# Danio rerio ADP-ribosylation factor-binding protein GGA1 (gga1)

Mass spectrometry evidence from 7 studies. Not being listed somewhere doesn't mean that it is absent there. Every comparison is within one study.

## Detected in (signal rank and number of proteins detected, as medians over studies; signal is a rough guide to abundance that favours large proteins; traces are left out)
- PAC2 cells  #990 of 6400 (1 study)
- larval trunk  #1000 of 5700 (1 study)
- atrium  #1800 of 5300 (1 study)
- ventricle  #1700 of 5000 (1 study)
- embryo  #1700 of 3800 (1 study)
- liver  #2800 of 5200 (1 study)
- larva  #3000 of 6000 (1 study)
- sperm  #3100 of 4700 (1 study)